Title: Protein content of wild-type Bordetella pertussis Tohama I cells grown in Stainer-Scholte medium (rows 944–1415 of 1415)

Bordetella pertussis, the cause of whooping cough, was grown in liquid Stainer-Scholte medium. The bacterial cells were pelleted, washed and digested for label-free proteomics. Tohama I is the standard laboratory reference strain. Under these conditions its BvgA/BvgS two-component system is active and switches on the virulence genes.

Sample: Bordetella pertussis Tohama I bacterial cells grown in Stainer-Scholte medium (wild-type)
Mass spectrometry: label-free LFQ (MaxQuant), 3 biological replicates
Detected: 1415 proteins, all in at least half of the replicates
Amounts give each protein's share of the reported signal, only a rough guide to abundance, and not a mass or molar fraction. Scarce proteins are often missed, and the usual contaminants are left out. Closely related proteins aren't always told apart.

Heat-inducible transcription repressor HrcA (hrcA): 64 ppm; MerR family transcriptional regulator (BP1012): 64 ppm; Putative exported protein OS (BP0570): 64 ppm; Putative polysaccharide deacetylase OS (BP2326): 63 ppm; AMP nucleosidase OS (amn): 63 ppm; Large ribosomal subunit protein bL27 (rpmA): 63 ppm; SnoaL-like domain-containing protein (BP0548): 63 ppm; dITP/XTP pyrophosphatase (BP1593): 63 ppm; UPF0033 domain-containing protein (BP1837): 62 ppm; Putative TetR-family transcriptional regulator OS (BP1651): 62 ppm; Large ribosomal subunit protein bL20 (rplT): 62 ppm; Threonylcarbamoyl-AMP synthase OS (BP1528): 61 ppm; Probable acetyltransferase OS (bplB): 61 ppm; Putative phytoene synthase OS (BP1220): 61 ppm; Putative exported protein OS (BP0461): 61 ppm; Serine acetyltransferase OS (srpH): 61 ppm; Putative ABC transporter, ATP-binding protein OS (BP1986): 61 ppm; Putative exported protein OS (BP2671): 61 ppm; Co-chaperone protein HscB homolog (hscB): 60 ppm; Holliday junction branch migration complex subunit RuvA (ruvA): 60 ppm; SAM-dependent methyltransferase (BP3058): 60 ppm.
GDP-mannose pyrophosphatase (BP1194): 60 ppm; Probable transcriptional regulatory protein BP2308 (BP2308): 59 ppm; DUF2889 domain-containing protein (BP2542): 59 ppm; Dermonecrotic toxin OS (dnt): 59 ppm; Homoserine O-succinyltransferase (metXS): 59 ppm; Putative response regulator protein OS (BP3865): 58 ppm; Putative sulfatase OS (BP3136): 58 ppm; Anti-sigma factor antagonist OS (BP2226): 58 ppm; Uncharacterized protein (BP3048): 58 ppm; Putative mannose-6-phosphate isomerase OS (pmi): 58 ppm; Glucose-6-phosphate isomerase (pgi): 58 ppm; Laccase domain protein OS (BP1148): 57 ppm; ATP-dependent zinc metalloprotease FtsH OS (ftsH): 57 ppm; Transcriptional regulatory protein btr (btr): 57 ppm; Putative binding-protein-dependent transport protein OS (BP3322): 57 ppm; GntR-family transcriptional regulator OS (BP0888): 57 ppm; Activator of Hsp90 ATPase homologue 1/2-like C-terminal domain-containing protein (BP2144): 57 ppm; Putative DNA-binding protein OS (BP2589): 57 ppm; Methyltransferase domain-containing protein (BP2583): 57 ppm; Periplasmic binding protein OS (BP3596): 56 ppm; Putative iron-sulfur binding protein OS (BP1470): 56 ppm.
Probable iron-sulfur binding oxidase OS (BP0141): 55 ppm; Probable short-chain dehydrogenase OS (BP1163): 55 ppm; YrdC-like domain-containing protein (BP1556): 55 ppm; Cell division protein ZapD (zapD): 55 ppm; branched-chain-amino-acid transaminase (BP3242): 55 ppm; 3-demethoxyubiquinol 3-hydroxylase (coq7): 55 ppm; Putative integral membrane protein OS (BP2927): 55 ppm; Putative uroporphyrinogen-III synthase OS (BP2536): 55 ppm; Outer membrane protein assembly factor BamB (bamB): 54 ppm; Probable transcriptional regulator OS (BP1590): 54 ppm; Probable short-chain dehydrogenase OS (BP0813): 54 ppm; Histone deacetylase family protein OS (BP0960): 53 ppm; Uncharacterized protein (BP3302): 53 ppm; Outer membrane protein assembly factor BamD OS (comL): 53 ppm; Putative exported protein OS (BP1727): 52 ppm; Flavin prenyltransferase UbiX OS (ubiX): 52 ppm; Phenylacetate-coenzyme A ligase OS (paaK): 52 ppm; Putative acetyltransferase OS (BP1299): 52 ppm; DUF1428 family protein (BP2150): 52 ppm; Dual-action ribosomal maturation protein DarP (darP): 52 ppm; DNA-directed DNA polymerase OS (dnaE): 51 ppm.
Putative exported protein OS (BP2802): 51 ppm; Putative transport protein OS (BP2338): 51 ppm; Putative inner membrane protein OS (BP3326): 51 ppm; 4-hydroxy-tetrahydrodipicolinate reductase (dapB): 51 ppm; UPF0276 protein BP2925 (BP2925): 51 ppm; Ribulose-phosphate 3-epimerase OS (rpe): 50 ppm; Phosphoenolpyruvate-protein phosphotransferase OS (ptsI): 50 ppm; Transcription-repair-coupling factor OS (mfd): 50 ppm; Putative exported protein OS (BP3501): 50 ppm; Probable two-component response regulator OS (BP1091): 50 ppm; Putative exported protein OS (BP3434): 50 ppm; 4-hydroxythreonine-4-phosphate dehydrogenase OS (BP2789): 50 ppm; Putative membrane protein OS (BP1555): 49 ppm; FAD assembly factor SdhE (BP2359): 49 ppm; Uncharacterized protein (BP2567): 49 ppm; DUF1178 family protein (BP2006): 49 ppm; Putative ABC transporter ATP-binding protein OS (uup): 48 ppm; Lipopolysaccharide assembly protein B OS (lapB): 48 ppm; Putative molybdenum-binding protein OS (BP2071): 48 ppm; Kynurenine formamidase (kynB): 48 ppm; DJ-1/PfpI domain-containing protein (BP0064): 48 ppm.
PDZ domain-containing protein (BP3276): 48 ppm; Biotin synthase (bioB): 47 ppm; Putative peptidoglycan-associated lipoprotein OS (pal): 47 ppm; Transcription elongation factor GreB OS (greB): 47 ppm; NRDE family protein (BP2651): 47 ppm; Bacteriophage-related DNA polymerase OS (BP3556): 47 ppm; N-acetylmuramoyl-L-alanine amidase OS (amiC): 47 ppm; Putative amino-acid ABC transporter, ATP-binding protein OS (BP1362): 47 ppm; Putative substrate-CoA ligase OS (BP0624): 46 ppm; High-affinity branched-chain amino acid transport, ATP-binding protein OS (livF): 46 ppm; Probable short-chain dehydrogenase OS (BP1222): 45 ppm; Putative exported protein OS (BP1745): 45 ppm; Peptide methionine sulfoxide reductase MsrB OS (msrB): 45 ppm; Putative peptidase OS (BP0608): 45 ppm; Putative nicotinate-nucleotide pyrophosphorylase OS (nadC): 45 ppm; 7-carboxy-7-deazaguanine synthase (queE): 44 ppm; Aminoglycoside phosphotransferase domain-containing protein (BP3328): 44 ppm; Maleate isomerase OS (maiA): 44 ppm; ABM domain-containing protein (BP2024): 44 ppm; Uncharacterized protein (BP3808): 44 ppm; L-serine dehydratase 1 OS (sdaA): 44 ppm.
Riboflavin synthase alpha chain OS (ribE): 44 ppm; Nudix hydrolase domain-containing protein (BP3745): 44 ppm; Probable ABC transporter, periplasmic binding protein OS (BP0726): 43 ppm; Putative membrane protein OS (BP3218): 43 ppm; 1-deoxy-D-xylulose 5-phosphate reductoisomerase (dxr): 43 ppm; Coenzyme Q-binding protein COQ10 START domain-containing protein (BP1443): 43 ppm; ABC transporter ATP-binding protein OS (BP3565): 43 ppm; Putative chorismate-binding enzyme OS (BP3241): 43 ppm; Riboflavin biosynthesis protein RibD OS (BP2948): 43 ppm; Probable heptosyltransferase OS (rfaC): 43 ppm; Guanosine-3,5-bis(Diphosphate) 3-pyrophosphohydrolase OS (spoT): 43 ppm; Putative exported protein OS (BP1920): 42 ppm; Adenine phosphoribosyltransferase (apt): 42 ppm; SsrA-binding protein (smpB): 42 ppm; Putative ABC transport ATP-binding subunit OS (BP3339): 41 ppm; Molybdopterin biosynthesis protein OS (mog): 41 ppm; Putative acetyltransferase OS (rimI): 41 ppm; Putative modification methylase OS (BP3116): 41 ppm; Dual-specificity RNA methyltransferase RlmN (rlmN): 41 ppm; Mlc titration factor A (BP3586): 41 ppm; Putative hemin transport protein OS (bhuS): 41 ppm.
HTH-type transcriptional regulator (BP0258): 40 ppm; Recombination protein RecR (recR): 40 ppm; Putative LysR-family regulatory protein OS (BP2520): 40 ppm; GntR family regulatory protein OS (BP3547): 40 ppm; tRNA N6-adenosine threonylcarbamoyltransferase (tsaD): 40 ppm; CENP-V/GFA domain-containing protein (BP1512): 39 ppm; Putative hydrolase OS (BP2713): 39 ppm; Haloacid dehalogenase-like hydrolase (BP1699): 39 ppm; Probable cytosol aminopeptidase (pepA): 39 ppm; tRNA threonylcarbamoyladenosine biosynthesis protein TsaE (BP0247): 39 ppm; Putative exported protein OS (BP0387): 38 ppm; Probable short-chain dehydrogenase OS (BP0219): 38 ppm; Putative regulatory protein OS (BP3083): 38 ppm; Probable GTP-binding protein EngB (engB): 38 ppm; CRM domain-containing protein (BP1079): 38 ppm; Putative TolQ-like translocation protein OS (tolQ): 37 ppm; TetR-family transcriptional regulator OS (BP0617): 37 ppm; Putative transcriptional regulator OS (BP1530): 37 ppm; 3-deoxy-manno-octulosonate cytidylyltransferase (kdsB): 37 ppm; Uncharacterized protein (BP0189): 36 ppm; Small ribosomal subunit protein bS21 (rpsU): 36 ppm.
Leucine-responsive regulatory protein OS (lrp): 36 ppm; Probable periplasmic solute-binding protein OS (BP0128): 36 ppm; Putative transcriptional regulator (MarR family) OS (BP2216): 36 ppm; Nitrogen regulation protein NR(I) OS (glnG): 36 ppm; Putative exported protein OS (BP1106): 36 ppm; Putative integral membrane protein OS (BP2959): 35 ppm; Putative exported protein OS (BP0782): 35 ppm; XdhC family protein (BP0576): 35 ppm; DUF2497 domain-containing protein (BP2423): 35 ppm; tRNA (guanine-N(1)-)-methyltransferase (trmD): 35 ppm; Small ribosomal subunit biogenesis GTPase RsgA (rsgA): 35 ppm; Putative thioesterase OS (BP2807): 35 ppm; 3-octaprenyl-4-hydroxybenzoate carboxy-lyase (ubiD): 35 ppm; Putative regulatory lipoprotein OS (BP2271): 35 ppm; D-3-phosphoglycerate dehydrogenase OS (serA): 35 ppm; SCO1/SenC family protein OS (BP3734): 35 ppm; Small ribosomal subunit protein uS11 (rpsK): 34 ppm; ATP-dependent RNA helicase RhlE OS (rhlE): 34 ppm; Type IV secretion system protein PtlE (ptlE): 34 ppm; Periplasmic solute-binding protein OS (BP3674): 34 ppm; Putative exported protein OS (BP1211): 34 ppm.
Probable glutathione S-transferase OS (BP0519): 34 ppm; Putative exported protein OS (BP0069): 34 ppm; Putative ribonuclease OS (BP2317): 34 ppm; Putative Xaa-Pro aminopeptidase OS (BP3411): 34 ppm; Putative exported protein OS (BP2534): 34 ppm; NADH pyrophosphatase OS (nudC): 34 ppm; Putative oxygenase OS (BP3131): 34 ppm; Putative oxidoreductase OS (BP0208): 34 ppm; Putative hemin binding protein OS (bhuT): 34 ppm; Cystathionine beta-lyase OS (metC): 33 ppm; Crossover junction endodeoxyribonuclease RuvC (ruvC): 33 ppm; LysR family transcriptional regulator OS (BP0251): 33 ppm; Muramoyltetrapeptide carboxypeptidase OS (ldcA): 33 ppm; tRNA uridine 5-carboxymethylaminomethyl modification enzyme MnmG (mnmG): 33 ppm; Putative exported protein OS (BP0819): 33 ppm; Homogentisate 1,2-dioxygenase (hmgA): 33 ppm; DNA repair protein radA OS (radA): 33 ppm; Ferredoxin OS (BP3582): 32 ppm; UPF0434 protein BP2767 (BP2767): 32 ppm; Putative exported protein OS (BP3219): 32 ppm; [Fe-S] cluster formation/repair protein OS (iscA): 32 ppm.
Thioredoxin domain-containing protein (BP3394): 32 ppm; Copper resistance protein NlpE (BP3819): 32 ppm; Putative oxidoreductase OS (BP3275): 32 ppm; tRNA dimethylallyltransferase (miaA): 32 ppm; Glutamate uptake regulatory protein OS (grp): 31 ppm; Putative transglycosylase OS (BP3060): 31 ppm; (S)-ureidoglycine aminohydrolase cupin domain-containing protein (BP3108): 31 ppm; Putative AsnC-family transcriptional regulator OS (BP2981): 31 ppm; Glyoxalase-like domain-containing protein (BP2863): 31 ppm; Protein ApaG (apaG): 31 ppm; Putative LysR-family transcriptional regulator OS (BP2942): 31 ppm; Decarboxylase (BP3498): 31 ppm; Glutamyl-tRNA reductase (hemA): 31 ppm; Probable transcriptional regulator OS (BP0630): 31 ppm; Putative taurine dioxygenase OS (BP3455): 30 ppm; Ribosomal RNA small subunit methyltransferase E OS (BP0998): 30 ppm; 5-formyltetrahydrofolate cyclo-ligase OS (BP3061): 30 ppm; dTDP-4-dehydrorhamnose 3,5-epimerase OS (rfbC): 30 ppm; Long-chain-fatty-acid--CoA ligase OS (fadD): 30 ppm; Glycerate kinase OS (garK): 30 ppm; Carboxyltransferase domain-containing protein (BP0152): 30 ppm.
Probable D-alanyl-D-alanine carboxypeptidase OS (BP1051): 30 ppm; Pertussis toxin subunit 3 (ptxC): 30 ppm; Probable TetR-family transcriptional regulator OS (BP1924): 29 ppm; Large ribosomal subunit protein uL2 (rplB): 29 ppm; Probable GntR-family transcriptional regulator OS (BP3176): 29 ppm; Ribosomal RNA large subunit methyltransferase E (rlmE): 29 ppm; NodB homology domain-containing protein (BP2330): 29 ppm; Putative type III secretion protein OS (bscL): 29 ppm; UvrABC system protein B (uvrB): 29 ppm; DUF3579 domain-containing protein (BP3540): 29 ppm; Phosphoribosyl-ATP pyrophosphatase (hisE): 29 ppm; Putative lipoprotein OS (BP0178): 29 ppm; HlyD family secretion protein OS (BP3815): 28 ppm; Phosphatidylserine decarboxylase proenzyme (psd): 28 ppm; Membrane protein insertase YidC (yidC): 28 ppm; Probable ATP-dependent helicase OS (BP1145): 28 ppm; Diguanylate cyclase DosC (BP3507): 28 ppm; Pyridoxamine 5'-phosphate oxidase N-terminal domain-containing protein (BP0550): 28 ppm; Putative NADH dehydrogenase OS (ndh): 27 ppm; Putative exported protein OS (BP2915): 27 ppm; Molybdenum cofactor biosynthesis protein B OS (moaB): 27 ppm.
Two-component response regulatory protein OS (BP2547): 27 ppm; Ribonuclease R OS (rnr): 27 ppm; Putative exported protein OS (BP2116): 27 ppm; DNA primase OS (dnaG): 26 ppm; Quercetin 2,3-dioxygenase (BP2937): 26 ppm; 5'-nucleotidase SurE (surE): 26 ppm; DUF2384 domain-containing protein (BP1290): 26 ppm; Putative 5'(3')-deoxyribonucleotidase (BP0294): 26 ppm; Putative oxidoreductase OS (BP0901): 26 ppm; Sugar ABC transporter, ATP-binding protein OS (BP0122): 26 ppm; Alanine racemase OS (alr): 26 ppm; Probable LysR-family transcriptional regulator OS (BP1778): 26 ppm; Dethiobiotin synthase OS (bioD): 25 ppm; Probable ATP-dependent RNA helicase OS (dbpA): 25 ppm; Probable cytochrome C oxidase subunit OS (BP2170): 25 ppm; CesT family type III secretion system chaperone (BP2265): 25 ppm; Putative membrane protein OS (BP2197): 25 ppm; Probable GntR-family transcriptional regulator OS (BP0776): 25 ppm; ATP-dependent lipid A-core flippase (msbA): 25 ppm; Ribonuclease 3 (rnc): 25 ppm; CENP-V/GFA domain-containing protein (BP3175): 24 ppm.
Putative exported protein OS (BP0870): 24 ppm; Putative amidase OS (BP2039): 24 ppm; Putative exported protein OS (BP1292): 24 ppm; Cyclic pyranopterin monophosphate synthase OS (moaA): 24 ppm; Ribosomal RNA large subunit methyltransferase H (rlmH): 24 ppm; Probable MerR-family transcriptional regulator OS (BP3110): 23 ppm; Putative transcriptional regulator (Fragment) OS (BP2618): 23 ppm; Metallo-beta-lactamase family protein OS (BP0442): 23 ppm; Heme-binding protein (BP2411): 23 ppm; Putative extracellular solute-binding protein OS (BP3802): 23 ppm; Probable transcriptional regulator OS (BP0541): 23 ppm; HTH marR-type domain-containing protein (BP1894): 23 ppm; FAD-dependent oxidoreductase 2 FAD-binding domain-containing protein (BP2648): 23 ppm; High-affinity branched-chain amino acid transport, ATP-binding protein OS (livG): 22 ppm; Putative dehydrogenase OS (BP2521): 22 ppm; Methionine import ATP-binding protein MetN (metN): 22 ppm; Putative glycerol-3-phosphate dehydrogenase OS (BP2644): 22 ppm; Putative lipoprotein OS (pcp): 22 ppm; Putative esterase OS (BP0300): 22 ppm; Putative type III secretion protein OS (bscC): 22 ppm; TetR family transcriptional regulator OS (BP3846): 22 ppm.
Putative aminopeptidase OS (BP2391): 21 ppm; Putative aldehyde dehydrogenase OS (BP2303): 21 ppm; Probable methyltransferase OS (BP1901): 21 ppm; (S)-ureidoglycine aminohydrolase cupin domain-containing protein (BP2862): 21 ppm; Protein translocase subunit SecD OS (secD): 21 ppm; Conserved hypotheticals protein (BP1156): 21 ppm; Putative exported protein OS (BP2425): 21 ppm; Putative acetolactate synthase large subunit OS (ilvB): 21 ppm; Probable LacI-family transcriptional regulator OS (BP1355): 21 ppm; LysR-family transcriptional regulator OS (BP0498): 21 ppm; Protein Smg homolog (smg): 21 ppm; Nitrogen regulatory protein P-II OS (BP2736): 21 ppm; DNA mismatch repair protein MutS (mutS): 21 ppm; Probable transcriptional regulator OS (BP0613): 21 ppm; Flavohemoprotein (hmp): 21 ppm; Small ribosomal subunit protein uS17 (rpsQ): 21 ppm; Alpha/beta hydrolase (BP2163): 20 ppm; Probable short chain dehydrogenase OS (BP2854): 20 ppm; Putative exported protein OS (BP0452): 20 ppm; N-acetyltransferase domain-containing protein (BP2177): 20 ppm; Probable two-component histidine kinase OS (BP1092): 20 ppm.
Putative regulatory protein OS (BP2929): 20 ppm; Putative exported protein OS (BP0641): 20 ppm; Putative exported protein OS (BP0486): 20 ppm; NADH-quinone oxidoreductase subunit I (nuoI): 20 ppm; Succinylglutamate desuccinylase/Aspartoacylase catalytic domain-containing protein (BP0816): 20 ppm; Large ribosomal subunit protein uL13 (rplM): 20 ppm; Putative lipoprotein OS (BP1296): 20 ppm; DNA polymerase III, delta subunit OS (holB): 19 ppm; Gluconate 5-dehydrogenase OS (idnO): 19 ppm; Putative membrane protein OS (BP2436): 19 ppm; UvrABC system protein A OS (uvrA2): 19 ppm; Putative lipoprotein OS (BP2714): 19 ppm; Cyclic pyranopterin monophosphate synthase (moaC): 19 ppm; Quercetin 2,3-dioxygenase (BP1600): 19 ppm; Type IV secretion system protein PtlG (ptlG): 19 ppm; TetR-family transcriptional regulator OS (BP3190): 19 ppm; Signal peptidase I OS (lep): 19 ppm; Deoxyguanosinetriphosphate triphosphohydrolase-like protein (BP3658): 19 ppm; FolC bifunctional protein [includes: folylpolyglutamate synthase and dihydrofolate synthase] OS (folC): 19 ppm; BolA-like protein OS (BP3562): 18 ppm; Putative transcriptional regulator OS (BP0744): 18 ppm.
Probable transcriptional regulator OS (BP0220): 18 ppm; DUF2591 domain-containing protein (BP0505): 18 ppm; Putative exported protein OS (BP3756): 18 ppm; Aminobutyrate aminotransferase OS (BP2298): 18 ppm; ATP synthase subunit b (atpF): 18 ppm; Adhesin OS (fhaS): 18 ppm; GntR family regulatory proteins OS (BP3667): 18 ppm; Small ribosomal subunit protein uS19 (rpsS): 18 ppm; Putative exported protein OS (BP0913): 18 ppm; Uncharacterized protein (BP0825): 18 ppm; Ubiquinone biosynthesis accessory factor UbiK (ubiK): 18 ppm; DNA helicase OS (uvrD): 17 ppm; Putative periplasmic substrate-binding transport protein OS (BP2352): 17 ppm; Uncharacterized protein (BP2255): 17 ppm; 3-dehydroquinate dehydratase (aroQ): 17 ppm; Nudix hydrolase domain-containing protein (BP0976): 17 ppm; Putative transcriptional regulator OS (BP2399): 17 ppm; Putative glycosyl transferases OS (BP3727): 17 ppm; 6-carboxy-5,6,7,8-tetrahydropterin synthase (BP2660): 17 ppm; Zinc finger CHCC-type domain-containing protein (BP3399): 17 ppm; Putative RNA methyltransferase OS (BP1434): 17 ppm.
Lipoprotein (BP0516): 17 ppm; Cupin domain-containing protein (BP1239): 17 ppm; Putative pre-16S rRNA nuclease (BP0320): 16 ppm; VOC domain-containing protein (BP2972): 16 ppm; Amino acid synthesis family protein (BP1171): 16 ppm; Probable glutathione S-transferase OS (BP1006): 16 ppm; Putative membrane protein OS (BP0132): 16 ppm; NADPH-dependent FMN reductase-like domain-containing protein (BP3585): 16 ppm; Putative isochorismatase OS (BP0582): 16 ppm; Probable hydrolase OS (BP1115): 16 ppm; Putative citrate lyase beta chain OS (citE): 16 ppm; Acyl carrier protein OS (BP2991): 15 ppm; AB hydrolase-1 domain-containing protein (BP3401): 15 ppm; Histidine kinase OS (BP3137): 15 ppm; Molybdate-binding periplasmic protein OS (modB): 15 ppm; Sulfate-binding protein OS (sbp): 15 ppm; Phenylacetic acid degradation protein OS (paaI): 15 ppm; RES domain-containing protein (BP1291): 15 ppm; Ribosomal RNA small subunit methyltransferase B OS (BP0569): 15 ppm; Putative AsnC-family transcriptional regulator OS (BP1749): 15 ppm; Pertussis toxin subunit 2 (ptxB): 15 ppm.
Single-stranded-DNA-specific exonuclease OS (recJ): 14 ppm; Phosphocarrier protein HPr OS (ptsH): 14 ppm; Putative exported protein OS (BP2141): 14 ppm; Nod factor export ATP-binding protein I OS (nodI): 14 ppm; Putative exported protein OS (BP2553): 14 ppm; Adenosylmethionine-8-amino-7-oxononanoate aminotransferase OS (bioA): 14 ppm; THIF-type NAD/FAD binding fold domain-containing protein (BP3248): 14 ppm; Putative enoyl-CoA hydratase/isomerase OS (BP3305): 14 ppm; Putative ABC transporter, ATP-binding subunit OS (BP2178): 14 ppm; Putative transcriptional regulator OS (BP0829): 14 ppm; Putative transcriptional regulator OS (BP3482): 13 ppm; Low-specificity D-threonine aldolase OS (BP0453): 13 ppm; Putative restriction endonuclease OS (BP3117): 13 ppm; Probable ornithine cyclodeaminase OS (BP0354): 13 ppm; Putative glycosyl transferase OS (BP3238): 13 ppm; Putative exported protein OS (BP0612): 12 ppm; tRNA pseudouridine synthase B (truB): 12 ppm; Kynureninase OS (kynU): 12 ppm; GntR-family transcriptional regulator OS (BP1319): 12 ppm; Putative exported protein OS (BP2873): 12 ppm; Putative restriction endonuclease OS (BP0204): 12 ppm.
Probable acyl-CoA dehydrogenase OS (BP1445): 12 ppm; Putative peptidoglycan binding protein OS (BP0020): 12 ppm; Putative LysR-family transcriptional regulator OS (BP2857): 12 ppm; JmjC domain-containing protein (BP1567): 11 ppm; N-acetyltransferase domain-containing protein (BP2977): 11 ppm; AraC-family transcriptional regulator OS (BP0483): 11 ppm; Uncharacterized protein (BP0342): 11 ppm; Poly(A) polymerase I OS (pcnB): 11 ppm; Chemotaxis protein CheY OS (cheY): 11 ppm; Integrase OS (BP0502): 10 ppm; DUF2946 family protein (BP3448): 10 ppm; Methylaspartate ammonia-lyase OS (BP0806): 10 ppm; Uncharacterized protein (BP0515): 10 ppm; UDP-N-acetylenolpyruvoylglucosamine reductase (murB): 10 ppm; FAD-binding protein (BP1063): 10 ppm; SPOR domain-containing protein (BP1413): 10 ppm; Probable transcriptional regulator OS (BP0727): 10 ppm; Exopolyphosphatase OS (ppx): 9.8 ppm; Putative transcriptional regulator (MarR family) OS (BP2286): 9.6 ppm; Transposase OS (Q7VWT8): 9 ppm; G domain-containing protein (BP3801): 8.7 ppm.
Putative LacI-family transcriptional regulator OS (BP2590): 8.5 ppm; DUF934 domain-containing protein (BP3433): 8.5 ppm; Large ribosomal subunit protein uL29 (rpmC): 8.5 ppm; Putative ECF-family RNA polymerase sigma factor OS (BP2007): 8.3 ppm; Putative TetR-family transcriptional regulator OS (BP2741): 8.2 ppm; ABC transporter ATP-binding protein OS (BP3576): 8.2 ppm; LysR family regulatoy protein OS (BP3693): 8.2 ppm; DUF1653 domain-containing protein (BP0450): 8.1 ppm; Urease accessory protein UreE (ureE): 8 ppm; Putative ubiquinol oxidase polypeptide II OS (cyoA): 7.9 ppm; MerR-family transcriptional regulator OS (BP0441): 7.6 ppm; Putative anti-sigma factor OS (BP2227): 7.6 ppm; Putative exported protein OS (BP2513): 7.6 ppm; nicotinamidase (BP3506): 7.4 ppm; tRNA-dihydrouridine synthase OS (dusB): 7.4 ppm; Lipid-A-disaccharide synthase (lpxB): 7 ppm; Putative exported protein OS (BP3178): 7 ppm; Uncharacterized protein (bscP): 7 ppm; Putative transferase OS (BP2331): 6.9 ppm; Methionine biosynthesis protein MetW (BP0048): 6.7 ppm; Small ribosomal subunit protein uS12 (rpsL): 6.6 ppm.
Putative ABC transport protein, substrate-binding component OS (BP2418): 6.5 ppm; Putative transcriptional regulator OS (BP2319): 6.3 ppm; Putative solute-binding transport protein (Periplasmic) OS (BP2293): 6.1 ppm; Peptidase C45 hydrolase domain-containing protein (BP1896): 6.1 ppm; Metallo-beta-lactamase family protein OS (BP0333): 5.9 ppm; Putative exported protein OS (BP2647): 5.8 ppm; Glutathione peroxidase OS (BP1301): 5.6 ppm; Probable short chain dehydrogenase OS (BP2853): 5.5 ppm; L-2,4-diaminobutyric acid acetyltransferase OS (ectA): 5.5 ppm; Large ribosomal subunit protein bL33 (rpmG): 5.5 ppm; Putative regulatory protein FmdB zinc ribbon domain-containing protein (BP0707): 5.3 ppm; Microcystinase C OS (BP2111): 5.2 ppm; Putative exported protein OS (BP0807): 5.2 ppm; Anhydro-N-acetylmuramic acid kinase (anmK): 5.1 ppm; Putative ferredoxin OS (BP3579): 5 ppm; Putative exported protein OS (BP1192): 5 ppm; TetR-family transcriptional regulator OS (BP3710): 5 ppm; IMPACT family member yigZ (BP1712): 4.9 ppm; GTPase HflX (hflX): 4.9 ppm; Biotin carboxylase OS (accC): 4.9 ppm; Shikimate kinase (aroK): 4.8 ppm.
Probable LysR-family transcriptional regulator OS (BP0433): 4.7 ppm; Uncharacterized protein (BP2469): 4.1 ppm; Flagellar brake protein YcgR OS (ycgR): 4 ppm; dTTP/UTP pyrophosphatase (BP2314): 4 ppm; Pseudouridine synthase OS (BP1244): 3.9 ppm; Ribonuclease H (rnhA): 3.8 ppm; MerR-family transcriptional regulator OS (BP1726): 3.6 ppm; Putative exported protein OS (BP0169): 3.4 ppm; UPF0339 protein BP0521 (BP0521): 3.4 ppm; ATP synthase subunit a (atpB): 3.3 ppm; Thiol:disulfide interchange protein DsbD OS (dsbD): 3.3 ppm; Pseudouridine synthase OS (rluD): 3.3 ppm; Isochorismatase-like domain-containing protein (BP2949): 3 ppm; Small ribosomal subunit protein bS20 (rpsT): 2.9 ppm; Putative lysR-family transcriptional regulator OS (BP2882): 2.9 ppm; Dihydrofolate reductase OS (folA): 2.8 ppm; Putative membrane protein OS (BP1485): 2.5 ppm; ATP-dependent DNA helicase OS (BP3422): 2.3 ppm; Putative exported protein OS (BP2125A): 2.3 ppm; NADH-ubiquinone oxidoreductase, chain L OS (nuoL): 2.1 ppm; UDP-N-acetylglucosamine--N-acetylmuramyl-(pentapeptide) pyrophosphoryl-undecaprenol N-acetylglucosamine transferase (murG): 2 ppm.
Isoprenyl transferase (uppS): 1.9 ppm; Putative acetolactate synthase large subunit OS (BP3453): 1.9 ppm; Uncharacterized protein (BP3347): 1.8 ppm; Probable acyl-CoA dehydrogenase OS (BP0625): 1.7 ppm; Putative efflux system transmembrane protein OS (BP2076): 1.4 ppm; Sec-independent protein translocase protein TatB (tatB): 1.3 ppm; Probable LysR-family transcriptional regulator OS (BP0135): 1.1 ppm; Putative malonyl-CoA decarboxylase OS (BP2062): 1.1 ppm; Sec-independent protein translocase protein TatA (tatA): 0.66 ppm; DUF3460 family protein (BP3823): 0.52 ppm.